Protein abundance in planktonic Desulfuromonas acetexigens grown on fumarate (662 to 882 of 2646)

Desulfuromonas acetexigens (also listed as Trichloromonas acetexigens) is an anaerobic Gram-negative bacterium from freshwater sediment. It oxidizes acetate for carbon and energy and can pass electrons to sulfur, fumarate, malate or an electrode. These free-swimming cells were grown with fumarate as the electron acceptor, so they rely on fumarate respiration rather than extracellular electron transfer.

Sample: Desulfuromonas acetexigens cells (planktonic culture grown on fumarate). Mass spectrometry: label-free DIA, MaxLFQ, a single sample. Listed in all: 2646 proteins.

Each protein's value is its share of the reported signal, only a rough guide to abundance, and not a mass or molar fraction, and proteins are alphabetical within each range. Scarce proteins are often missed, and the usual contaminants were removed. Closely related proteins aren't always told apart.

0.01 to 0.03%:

| Gene name | Protein name |
| --- | --- |
| ackA | Acetate kinase |
| argF | Ornithine carbamoyltransferase |
| argS | Arginine--tRNA ligase |
| aroA | 3-phosphoshikimate 1-carboxyvinyltransferase |
| birA | Bifunctional ligase/repressor BirA |
| carA | Carbamoyl-phosphate synthase small chain |
| cbiE | Precorrin-6y C5,15-methyltransferase (Decarboxylating) subunit CbiE |
| clpA | ATP-dependent Clp protease ATP-binding subunit ClpA |
| clpB | Chaperone protein ClpB |
| cmk | Cytidylate kinase |
| dapB | 4-hydroxy-tetrahydrodipicolinate reductase |
| def | Peptide deformylase |
| der | GTPase Der |
| dnaX | DNA polymerase III subunit gamma/tau |
| dprA | DNA-protecting protein DprA |
| engB | Probable GTP-binding protein EngB |
| epsI | EpsI family protein |
| FL622_00090 | YihY family inner membrane protein |
| FL622_00140 | Phosphoesterase |
| FL622_00170 | OmpA family protein |
| FL622_00200 | DUF2336 domain-containing protein |
| FL622_00375 | NfeD family protein |
| FL622_00435 | Rrf2 family transcriptional regulator |
| FL622_00595 | Diguanylate cyclase |
| FL622_00665 | Formate/nitrite transporter family protein |
| FL622_00750 | SpoIIE family protein phosphatase |
| FL622_00990 | YicC family protein |
| FL622_01005 | Bifunctional (P)ppGpp synthetase/guanosine-3',5'-bis(Diphosphate) 3'-pyrophosphohydrolase |
| FL622_01080 | Tetratricopeptide repeat protein |
| FL622_01085 | AAA family ATPase |
| FL622_01160 | histidine kinase |
| FL622_01170 | Response regulator |
| FL622_01215 | LptE family protein |
| FL622_01280 | MerR family transcriptional regulator |
| FL622_01610 | 1-acyl-sn-glycerol-3-phosphate acyltransferase |
| FL622_01630 | EAL domain-containing protein |
| FL622_01700 | MtrB/PioB family outer membrane beta-barrel protein |
| FL622_01710 | MCE family protein |
| FL622_01730 | Tetratricopeptide repeat protein |
| FL622_02000 | Phosphoribosylformylglycinamidine synthase subunit PurQ |
| FL622_02145 | DUF1795 domain-containing protein |
| FL622_02175 | 2-oxoacid:ferredoxin oxidoreductase subunit gamma |
| FL622_02405 | Fatty acid--CoA ligase |
| FL622_02625 | 3-deoxy-D-manno-octulosonate 8-phosphate phosphatase KdsC |
| FL622_02780 | PilN domain-containing protein |
| FL622_02820 | M48 family metalloprotease |
| FL622_02855 | Uncharacterized protein |
| FL622_02890 | CHAT domain-containing protein |
| FL622_02980 | Response regulator |
| FL622_03335 | DUF362 domain-containing protein |
| FL622_03440 | Ferritin |
| FL622_03645 | CoA-binding protein |
| FL622_03700 | Carboxypeptidase regulatory-like domain-containing protein |
| FL622_04060 | M48 family metallopeptidase |
| FL622_04395 | HlyD family efflux transporter periplasmic adaptor subunit |
| FL622_04415 | UDP glycosyltransferase |
| FL622_04465 | Sugar ABC transporter substrate-binding protein |
| FL622_04535 | Polysaccharide pyruvyl transferase family protein |
| FL622_04665 | UDP-N-acetylglucosamine 2-epimerase (Non-hydrolyzing) |
| FL622_04675 | Phosphomannomutase |
| FL622_04735 | Sulphur transport domain-containing protein |
| FL622_04790 | Ppx/GppA family phosphatase |
| FL622_04890 | glutamate dehydrogenase |
| FL622_04950 | Tetratricopeptide repeat protein |
| FL622_05150 | DUF3427 domain-containing protein |
| FL622_05195 | DUF1499 domain-containing protein |
| FL622_05210 | 3-hydroxydecanoyl-[acyl-carrier-protein] dehydratase |
| FL622_05220 | Efflux RND transporter periplasmic adaptor subunit |
| FL622_05465 | Ferritin |
| FL622_05480 | Bifunctional (P)ppGpp synthetase/guanosine-3',5'-bis(Diphosphate) 3'-pyrophosphohydrolase |
| FL622_05505 | DNA repair exonuclease |
| FL622_05545 | Twin-arginine translocation signal domain-containing protein |
| FL622_05555 | Polysulfide reductase |
| FL622_05775 | Enoyl-CoA hydratase/isomerase family protein |
| FL622_05800 | Flagellar assembly protein T N-terminal domain-containing protein |
| FL622_06025 | Deoxyhypusine synthase |
| FL622_06075 | Glycosyltransferase family 4 protein |
| FL622_06105 | 3-deoxy-D-manno-octulosonic acid transferase |
| FL622_06115 | ABC transporter ATP-binding protein |
| FL622_06130 | Gfo/Idh/MocA family oxidoreductase |
| FL622_06185 | HlyC/CorC family transporter |
| FL622_06230 | Biopolymer transporter ExbD |
| FL622_06250 | Threonine synthase |
| FL622_06315 | C-type cytochrome |
| FL622_06425 | DUF560 domain-containing protein |
| FL622_06520 | M3 family oligoendopeptidase |
| FL622_06740 | Methyltransferase domain-containing protein |
| FL622_06920 | SPOR domain-containing protein |
| FL622_06945 | ABC-type transport auxiliary lipoprotein component domain-containing protein |
| FL622_06995 | Fibronectin type-III domain-containing protein |
| FL622_07150 | Hsp20/alpha crystallin family protein |
| FL622_07540 | Cobalamin biosynthesis protein CbiM |
| FL622_07945 | DNA 3'-5' helicase |
| FL622_07980 | Response regulator |
| FL622_08065 | Nucleotidyltransferase |
| FL622_08110 | UPF0234 protein FL622_08110 |
| FL622_08115 | Outer membrane lipoprotein carrier protein LolA |
| FL622_08200 | Chemotaxis protein CheV |
| FL622_08410 | GAF domain-containing protein |
| FL622_08430 | Putative pyruvate, phosphate dikinase regulatory protein |
| FL622_08475 | Oxaloacetate decarboxylase gamma chain |
| FL622_08480 | Acyl-CoA carboxylase subunit beta |
| FL622_08485 | Antibiotic biosynthesis monooxygenase |
| FL622_08490 | DUF748 domain-containing protein |
| FL622_08580 | Radical SAM protein |
| FL622_08750 | PEGA domain-containing protein |
| FL622_08955 | U32 family peptidase |
| FL622_09015 | GTPase domain-containing protein |
| FL622_09135 | F5/8 type C domain-containing protein |
| FL622_09255 | Uncharacterized protein |
| FL622_09535 | DUF2007 domain-containing protein |
| FL622_09540 | Peptidyl-prolyl cis-trans isomerase |
| FL622_09670 | MBL fold metallo-hydrolase |
| FL622_09765 | General secretion pathway protein GspE |
| FL622_09770 | Tetratricopeptide repeat protein |
| FL622_09780 | Pyridine nucleotide-disulfide oxidoreductase |
| FL622_09910 | Alpha/beta fold hydrolase |
| FL622_09990 | SAM-dependent methyltransferase |
| FL622_10100 | histidine kinase |
| FL622_10195 | Cytochrome C |
| FL622_10260 | HEAT repeat domain-containing protein |
| FL622_10285 | Carboxypeptidase regulatory-like domain-containing protein |
| FL622_10400 | Cytochrome C |
| FL622_10660 | Glutamate synthase subunit beta |
| FL622_10955 | SDR family oxidoreductase |
| FL622_11025 | HEAT repeat domain-containing protein |
| FL622_11150 | Formylmethanofuran dehydrogenase |
| FL622_11205 | Cytochrome-c peroxidase |
| FL622_11220 | Tail-specific protease |
| FL622_11355 | Uncharacterized protein |
| FL622_11425 | AAA family ATPase |
| FL622_11490 | AAA family ATPase |
| FL622_11565 | SHOCT domain-containing protein |
| FL622_11615 | Type I restriction enzyme endonuclease subunit |
| FL622_11680 | Desulfoferrodoxin |
| FL622_11975 | Class I SAM-dependent rRNA methyltransferase |
| FL622_12125 | Uncharacterized protein |
| FL622_12175 | GspB domain-containing protein |
| FL622_12355 | ATP-binding protein |
| FL622_12535 | TPM domain-containing protein |
| FL622_12575 | ATP-binding cassette domain-containing protein |
| FL622_12580 | ABC transporter permease |
| FL622_13080 | Type II secretion system protein GspC N-terminal domain-containing protein |
| FL622_13085 | Type 4a pilus biogenesis protein PilO |
| FL622_13125 | PpiC domain-containing protein |
| FL622_13260 | L,D-transpeptidase family protein |
| FL622_13350 | Diguanylate cyclase |
| FL622_13405 | Phasin family protein |
| FL622_13415 | Inositol-1-monophosphatase |
| FL622_13520 | SRPBCC family protein |
| FL622_13685 | EAL domain-containing protein |
| FL622_13960 | DUF2235 domain-containing protein |
| FL622_14085 | Flagellar biosynthesis protein FlgM |
| FL622_14570 | Superoxide dismutase |
| FL622_14775 | HlyC/CorC family transporter |
| FL622_14880 | DUF4388 domain-containing protein |
| FL622_15055 | Cation acetate symporter |
| FL622_15135 | Acryloyl-CoA reductase |
| FL622_15325 | Aminopeptidase P family protein |
| FL622_15510 | Uncharacterized protein |
| FL622_15575 | OmpA family protein |
| FL622_15655 | LEA type 2 family protein |
| FL622_15820 | 1-acyl-sn-glycerol-3-phosphate acyltransferase |
| FL622_15905 | TPM domain-containing protein |
| FL622_15910 | SDR family oxidoreductase |
| FL622_16065 | Endonuclease/exonuclease/phosphatase domain-containing protein |
| FL622_16165 | Cation transporter |
| FL622_16290 | Hydrogenase |
| FL622_16295 | Hydrogenase |
| FL622_16485 | DUF3696 domain-containing protein |
| FL622_16605 | Type IV pilus twitching motility protein PilT |
| FL622_16615 | BCCT family transporter |
| FL622_16620 | UPF0316 protein FL622_16620 |
| FL622_16635 | Cyclase family protein |
| FL622_16735 | nitrite reductase (cytochrome |
| FL622_16760 | HAMP domain-containing protein |
| FL622_17070 | Helix-turn-helix transcriptional regulator |
| ftsE | Cell division ATP-binding protein FtsE |
| glgA | Glycogen synthase |
| glnD | Bifunctional uridylyltransferase/uridylyl-removing enzyme |
| gltX | Glutamate--tRNA ligase |
| gpsA | Glycerol-3-phosphate dehydrogenase |
| hflB | ATP-dependent zinc metalloprotease FtsH |
| hisG | ATP phosphoribosyltransferase |
| hisS | Histidine--tRNA ligase |
| hypB | Hydrogenase nickel incorporation protein HypB |
| larC | Putative nickel insertion protein |
| lgt | Phosphatidylglycerol--prolipoprotein diacylglyceryl transferase |
| lptF | Lipopolysaccharide export system permease protein LptF |
| lpxB | Lipid-A-disaccharide synthase |
| mraY | Phospho-N-acetylmuramoyl-pentapeptide-transferase |
| mtnA | Methylthioribose-1-phosphate isomerase |
| murA | UDP-N-acetylglucosamine 1-carboxyvinyltransferase |
| mutL | DNA mismatch repair protein MutL |
| nadE | Glutamine-dependent NAD(+) synthetase |
| panB | 3-methyl-2-oxobutanoate hydroxymethyltransferase |
| pgaA | Poly-beta-1,6 N-acetyl-D-glucosamine export porin PgaA |
| pgm | Phosphoglucomutase (Alpha-D-glucose-1,6-bisphosphate-dependent) |
| pilB | Type IV-A pilus assembly ATPase PilB |
| proC | Pyrroline-5-carboxylate reductase |
| pseB | UDP-N-acetylglucosamine 4,6-dehydratase (Inverting) |
| purN | Phosphoribosylglycinamide formyltransferase |
| pyk | Pyruvate kinase |
| pyrE | Orotate phosphoribosyltransferase |
| pyrF | Orotidine 5'-phosphate decarboxylase |
| pyrR | Bifunctional protein PyrR |
| rapZ | Nucleotide-binding protein FL622_02585 |
| rfaP | Lipopolysaccharide core heptose(I) kinase |
| rimP | Ribosome maturation factor RimP |
| rpiB | Ribose 5-phosphate isomerase B |
| rpoN | RNA polymerase sigma-54 factor |
| rsmA | Ribosomal RNA small subunit methyltransferase A |
| rsmH | Ribosomal RNA small subunit methyltransferase H |
| selA | L-seryl-tRNA(Sec) selenium transferase |
| trkA | Trk system potassium uptake protein TrkA |
| trpD | Anthranilate phosphoribosyltransferase |
| trpE | Anthranilate synthase component 1 |
| trxB | Thioredoxin reductase |
| waaF | Lipopolysaccharide heptosyltransferase II |
| wrbA | NAD(P)H dehydrogenase (quinone) |
| yhbY | Ribosome assembly RNA-binding protein YhbY |